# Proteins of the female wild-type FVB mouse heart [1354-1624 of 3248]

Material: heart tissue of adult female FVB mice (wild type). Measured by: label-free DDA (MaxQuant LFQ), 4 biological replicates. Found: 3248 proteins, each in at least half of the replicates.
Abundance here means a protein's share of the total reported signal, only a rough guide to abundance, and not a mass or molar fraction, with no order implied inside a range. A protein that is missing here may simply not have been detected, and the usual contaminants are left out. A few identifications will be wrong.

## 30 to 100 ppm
Gene,Protein name
Abcb7,"Iron-sulfur clusters transporter ABCB7, mitochondrial"
Acp1,Low molecular weight phosphotyrosine protein phosphatase
Adamtsl5,ADAMTS-like 5
Adipoq,Adiponectin
Ahcyl1,S-adenosylhomocysteine hydrolase-like protein 1
Ahnak2,
Aimp1,Aminoacyl tRNA synthase complex-interacting multifunctional protein 1
Aldh1b1,"Aldehyde dehydrogenase X, mitochondrial"
Aldh3a2,Aldehyde dehydrogenase family 3 member A2
Alyref/Alyref2,THO complex subunit 4
Ap2a1,AP-2 complex subunit alpha-1
Ap2b1,AP-2 complex subunit beta
Apip,Methylthioribulose-1-phosphate dehydratase
Atp6v1a,V-type proton ATPase catalytic subunit A
C4b,Complement C4-B
Cd93,Complement component C1q receptor
Clpb,Mitochondrial disaggregase
Eif3g,Eukaryotic translation initiation factor 3 subunit G
Epb42,Protein 4.2
Fmo1,Flavin-containing monooxygenase 1
Fsd2,Fibronectin type III and SPRY domain-containing protein 2
Gcn1,Stalled ribosome sensor GCN1
Golgb1,Golgin B1
Htra2,"Serine protease HTRA2, mitochondrial"
Hyou1,Hypoxia up-regulated protein 1
Lcp1,Plastin-2
Lipe,Hormone-sensitive lipase
Lmod3,Leiomodin-3
Mcam,Cell surface glycoprotein MUC18
Msra,Mitochondrial peptide methionine sulfoxide reductase
Oplah,5-oxoprolinase
Palm,Paralemmin-1
Pls3,Plastin-3
Ppp1r12c,Protein phosphatase 1 regulatory subunit 12C
Prph,Peripherin
Psma2,Proteasome subunit alpha type-2
Rad23b,UV excision repair protein RAD23 homolog B
Ranbp1,Ran-specific GTPase-activating protein
Rnf114,E3 ubiquitin-protein ligase RNF114
Rpn2,Dolichyl-diphosphooligosaccharide--protein glycosyltransferase subunit 2
Sar1b,Small COPII coat GTPase SAR1B
Serpinf2,Alpha-2-antiplasmin
Snca,Alpha-synuclein
Spag9,C-Jun-amino-terminal kinase-interacting protein 4
Surf4,Surfeit locus protein 4
Timmdc1,"Complex I assembly factor TIMMDC1, mitochondrial"
Ubxn1,UBX domain-containing protein 1
Ufd1,Ubiquitin recognition factor in ER-associated degradation protein 1

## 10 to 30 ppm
Gene,Protein
Aak1,AP2-associated protein kinase 1
Abcc9,ATP-binding cassette sub-family C member 9
Abcd3,ATP-binding cassette sub-family D member 3
Abcf2,ATP-binding cassette sub-family F member 2
Ablim2,Actin-binding LIM protein 2
Acly,ATP-citrate synthase
Acyp1,Acylphosphatase-1
Afg2a,ATPase family gene 2 protein homolog A
Agk,"Acylglycerol kinase, mitochondrial"
Ago2,Protein argonaute-2
Aldh1l1,Cytosolic 10-formyltetrahydrofolate dehydrogenase
Aldh7a1,Alpha-aminoadipic semialdehyde dehydrogenase
Alox12,Polyunsaturated fatty acid lipoxygenase ALOX12
Alpl,"Alkaline phosphatase, tissue-nonspecific isozyme"
Ampd3,AMP deaminase 3
Anxa4,Annexin A4
Aoc3,Amine oxidase [copper-containing] 3
Apeh,Acylamino-acid-releasing enzyme
Api5,Apoptosis inhibitor 5
Arl8b/Arl8a,ADP-ribosylation factor-like protein 8B
Atp2b1,Plasma membrane calcium-transporting ATPase 1
Atpaf1,ATP synthase mitochondrial F1 complex assembly factor 1
Bag6,Large proline-rich protein BAG6
Bin2,Bridging integrator 2
Blvrb,Flavin reductase (NADPH)
Bola1,BolA-like protein 1
Btf3l4,Transcription factor BTF3 homolog 4
Ca4,Carbonic anhydrase 4
Cavin3,Caveolae-associated protein 3
Cd9,CD9 antigen
Cdh5,Cadherin-5
Cfi,Complement factor I
Chmp4b,Charged multivesicular body protein 4b
Cmpk1,UMP-CMP kinase
Cnbp,CCHC-type zinc finger nucleic acid binding protein
Cnn1,Calponin-1
Copb1,Coatomer subunit beta
Cops2,COP9 signalosome complex subunit 2
Copz1,Coatomer subunit zeta-1
Coro1b,Coronin-1B
Cpne3,Copine-3
Ctage5,Melanoma inhibitory activity protein 2
Cyfip1,Cytoplasmic FMR1-interacting protein 1
Dap3,Small ribosomal subunit protein mS29
Ddost,Dolichyl-diphosphooligosaccharide--protein glycosyltransferase 48 kDa subunit
Dnajc28,DnaJ homolog subfamily C member 28
Dynlrb1,Dynein light chain roadblock-type 1
Ears2,"Nondiscriminating glutamyl-tRNA synthetase EARS2, mitochondrial"
Ecsit,"Evolutionarily conserved signaling intermediate in Toll pathway, mitochondrial"
Efhd2,EF-hand domain-containing protein D2
Eftud2,116 kDa U5 small nuclear ribonucleoprotein component
Ehbp1l1,EH domain-binding protein 1-like protein 1
Eif3b,Eukaryotic translation initiation factor 3 subunit B
Eif3k,Eukaryotic translation initiation factor 3 subunit K
Eif4a2,Eukaryotic initiation factor 4A-II
Eif5,Eukaryotic translation initiation factor 5
Elavl1,ELAV-like protein 1
Emd,Emerin
Epb41,Protein 4.1
Erap1,Endoplasmic reticulum aminopeptidase 1
F13a1,Coagulation factor XIII A chain
FAM120A,Constitutive coactivator of PPAR-gamma-like protein 1
Focad,Focadhesin
Gbp3,Guanylate-binding protein 3
Git1,ARF GTPase-activating protein GIT1
Gmps,GMP synthase [glutamine-hydrolyzing]
Gnaq,Guanine nucleotide-binding protein G(q) subunit alpha
Gorasp2,Golgi reassembly-stacking protein 2
Gpcpd1,Glycerophosphocholine phosphodiesterase GPCPD1
Gps1,COP9 signalosome complex subunit 1
Gsk3b,Glycogen synthase kinase-3 beta
Gsr,"Glutathione reductase, mitochondrial"
Gstm7,Glutathione S-transferase Mu 7
Hdhd2,Haloacid dehalogenase-like hydrolase domain-containing protein 2
Hint3,Adenosine 5'-monophosphoramidase HINT3
Hmga1,High mobility group protein HMG-I/HMG-Y
Hmgb3,High mobility group protein B3
Hnrnph2,Heterogeneous nuclear ribonucleoprotein H2
Hnrnph3,Heterogeneous nuclear ribonucleoprotein H3
Hook3,Protein Hook homolog 3
Iars1,"Isoleucine--tRNA ligase, cytoplasmic"
Ifi47,GTP-binding protein
Iigp1,Interferon-inducible GTPase 1
Ilf3,Interleukin enhancer-binding factor 3
Inppl1,"Phosphatidylinositol 3,4,5-trisphosphate 5-phosphatase 2"
Itga1,Integrin alpha-1
Itih4,"Inter alpha-trypsin inhibitor, heavy chain 4"
Khdrbs1,"KH domain-containing, RNA-binding, signal transduction-associated protein 1"
Lamtor1,Ragulator complex protein LAMTOR1
Lin7c,Protein lin-7 homolog C
Lpp,Lipoma-preferred partner homolog
Lrrc10,Leucine-rich repeat-containing protein 10
Lrrc47,Leucine-rich repeat-containing protein 47
Ly6c1,Lymphocyte antigen 6C1
Lyrm7,Complex III assembly factor LYRM7
Macf1,"Microtubule-actin cross-linking factor 1, isoforms 1/2/3/4"
Map2k1,Dual specificity mitogen-activated protein kinase kinase 1
Map2k4,Dual specificity mitogen-activated protein kinase kinase 4
Mcat,"Malonyl-CoA-acyl carrier protein transacylase, mitochondrial"
Mcts1/Mcts2,Malignant T-cell-amplified sequence 1
Mff,Mitochondrial fission factor
Mia3,Transport and Golgi organization protein 1 homolog
Mrpl13,Large ribosomal subunit protein uL13m
Mrpl19,Large ribosomal subunit protein bL19m
Mrpl23,Large ribosomal subunit protein uL23m
Mrpl37,Large ribosomal subunit protein mL37
Mrpl38,Large ribosomal subunit protein mL38
Mrpl39,Large ribosomal subunit protein mL39
Mrpl45,Large ribosomal subunit protein mL45
Mrpl46,Large ribosomal subunit protein mL46
Mrpl51,Large ribosomal subunit protein mL51
Mrps22,Small ribosomal subunit protein mS22
Mrps23,Small ribosomal subunit protein mS23
Mrps27,Small ribosomal subunit protein mS27
Mrps35,Small ribosomal subunit protein mS35
Mrps6,Small ribosomal subunit protein bS6m
Msi2,RNA-binding protein Musashi homolog 2
Mtap,S-methyl-5'-thioadenosine phosphorylase
Mtdh,Protein LYRIC
Mtnd1,NADH-ubiquinone oxidoreductase chain 1
Mtnd5,NADH-ubiquinone oxidoreductase chain 5
Naa15,"N-alpha-acetyltransferase 15, NatA auxiliary subunit"
Nadk2,"NAD kinase 2, mitochondrial"
Nap1l1,Nucleosome assembly protein 1-like 1
Napg,Gamma-soluble NSF attachment protein
Naprt,Nicotinate phosphoribosyltransferase
Ndrg1,Protein NDRG1
Ndufa11,NADH dehydrogenase [ubiquinone] 1 alpha subcomplex subunit 11
Ndufaf3,NADH dehydrogenase [ubiquinone] 1 alpha subcomplex assembly factor 3
Nmnat3,Nicotinamide/nicotinic acid mononucleotide adenylyltransferase 3
Nucb1,Nucleobindin-1
Nudt8,Mitochondrial coenzyme A diphosphatase NUDT8
Numa1,Nuclear mitotic apparatus protein 1
Otub1,Ubiquitin thioesterase OTUB1
Oxnad1,Oxidoreductase NAD-binding domain-containing protein 1
Oxsm,"3-oxoacyl-[acyl-carrier-protein] synthase, mitochondrial"
P4ha1,Prolyl 4-hydroxylase subunit alpha-1
Pakap,PALM2-AKAP2 fusion protein
Pam16,Mitochondrial import inner membrane translocase subunit TIM16
Papln,Papilin
Pcm1,Pericentriolar material 1 protein
Pcyox1,Prenylcysteine oxidase 1
Pdcd5,Programmed cell death protein 5
Pdlim3,PDZ and LIM domain protein 3
Pdp1,"[Pyruvate dehydrogenase [acetyl-transferring]]-phosphatase 1, mitochondrial"
Pfdn6,Prefoldin subunit 6
Pfkfb2,"6-phosphofructo-2-kinase/fructose-2,6-bisphosphatase 2"
Pgrmc1,Membrane-associated progesterone receptor component 1
Plin2,Perilipin-2
Popdc1,Popeye domain-containing protein 1
Por,NADPH--cytochrome P450 reductase
Ppp1ca,Serine/threonine-protein phosphatase PP1-alpha catalytic subunit
Ppp1r12a,Protein phosphatase 1 regulatory subunit 12A
Ppp2r2a,Serine/threonine-protein phosphatase 2A 55 kDa regulatory subunit B alpha isoform
Ppp5c,Serine/threonine-protein phosphatase 5
Pptc7,Protein phosphatase PTC7 homolog
Prodh,"Proline dehydrogenase 1, mitochondrial"
Prxl2a,Peroxiredoxin-like 2A
Psma5,Proteasome subunit alpha type-5
Psmd14,26S proteasome non-ATPase regulatory subunit 14
Psmd7,26S proteasome non-ATPase regulatory subunit 7
Ptrh2,"Peptidyl-tRNA hydrolase 2, mitochondrial"
Pxmp2,Peroxisomal membrane protein 2
Qki,KH domain-containing RNA-binding protein QKI
QNG1,Queuosine 5'-phosphate N-glycosylase/hydrolase
Rab18,Ras-related protein Rab-18
Rab2a/Rab2b,Ras-related protein Rab-2A
Rbbp4,Histone-binding protein RBBP4
Rbm14,RNA-binding protein 14
Rbm3,RNA-binding protein 3
Rdh13,Retinol dehydrogenase 13
Rdh14,Retinol dehydrogenase 14
Rpl34,Large ribosomal subunit protein eL34
Rpl35,Large ribosomal subunit protein uL29
Rpl38,Large ribosomal subunit protein eL38
Rps10,Small ribosomal subunit protein eS10
Rptor,Regulatory-associated protein of mTOR
Rrad,GTP-binding protein RAD
Rras2,Ras-related protein R-Ras2
S2bpcox16,"Cytochrome c oxidase assembly protein COX16 homolog, mitochondrial"
Sars1,"Serine--tRNA ligase, cytoplasmic"
Scamp1,Secretory carrier-associated membrane protein 1
Scfd1,Sec1 family domain-containing protein 1
Sco1,"Protein SCO1 homolog, mitochondrial"
Scrn3,Secernin-3
Sec24c,"SEC24 homolog C, COPII coat complex component"
Sh3bgr,SH3 domain-binding glutamic acid-rich protein
Sh3kbp1,SH3 domain-containing kinase-binding protein 1
Sirt3,NAD-dependent protein deacetylase sirtuin-3
Snap23,Synaptosomal-associated protein 23
Snu13,NHP2-like protein 1
Snx3,Sorting nexin-3
Sorbs3,Vinexin
Spg7,Mitochondrial inner membrane m-AAA protease component paraplegin
Srsf1,Serine/arginine-rich splicing factor 1
Ssb,Lupus La protein homolog
Ssr1,Translocon-associated protein subunit alpha
Stom,Stomatin
Strn3,Striatin-3
Stx7,Syntaxin-7
Sugt1,Protein SGT1 homolog
Sync,Syncoilin
Thy1,Thy-1 membrane glycoprotein
Timm22,Mitochondrial import inner membrane translocase subunit Tim22
Timm8b,Mitochondrial import inner membrane translocase subunit Tim8 B
Tmod3,Tropomodulin-3
Tmx2,Thioredoxin-related transmembrane protein 2
Tor1aip1,Torsin-1A-interacting protein 1
Tpr,Nucleoprotein TPR
Tuba8,Tubulin alpha-8 chain
Twf2,Twinfilin-2
Ubl4a,Ubiquitin-like protein 4A
Ubqln2,Ubiquilin-2
Ubxn6,UBX domain-containing protein 6
Uchl1,Ubiquitin carboxyl-terminal hydrolase isozyme L1
Vamp8,Vesicle-associated membrane protein 8
Vasp,Vasodilator-stimulated phosphoprotein
Vbp1,Prefoldin subunit 3
Vps26a,Vacuolar protein sorting-associated protein 26A
Vti1b,Vesicle transport through interaction with t-SNAREs homolog 1B
Vwa1,von Willebrand factor A domain-containing protein 1
Wnk2,Serine/threonine-protein kinase WNK2
Ybx2,Y-box-binding protein 2